## bioC, Malonyl-[acyl-carrier protein] O-methyltransferase in Pseudomonas putida

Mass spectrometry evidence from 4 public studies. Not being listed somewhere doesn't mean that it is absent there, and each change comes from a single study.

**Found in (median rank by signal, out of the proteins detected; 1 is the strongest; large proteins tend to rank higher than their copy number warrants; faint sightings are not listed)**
- cultured cells  rank 2000 of 3200 (2 studies, 1600 to 2400)

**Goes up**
- engineered Pseudomonas putida KT2440 strain grown in M9 minimal medium; p-coumarate added to D-alanine and L-malate vs D-alanine and L-malate alone: quantified only in pCA + ala + mal (n=3)

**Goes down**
- Pseudomonas putida KT2440 wild-type strain cultures; acetate vs glucose as carbon source: 6.2× (n=3)